Title: 3-deoxy-D-manno-octulosonic acid transferase (waaA), Pseudomonas putida

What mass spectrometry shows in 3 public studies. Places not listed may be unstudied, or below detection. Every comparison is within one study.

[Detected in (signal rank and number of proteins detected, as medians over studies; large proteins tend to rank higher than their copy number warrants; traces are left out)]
- cultured cells: #1400 of 3000 (2 studies)

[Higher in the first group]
- Pseudomonas putida KT2440 CRISPRi strains engineered for isoprenol production; CRISPRi PP_0751+PP_4191 vs control strain: 1.9x (n=3)

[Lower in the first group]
- Pseudomonas putida KT2440 CRISPRi strains engineered for isoprenol production; CRISPRi PP_0368+PP_0751+PP_0813 vs control strain: 2x (n=3)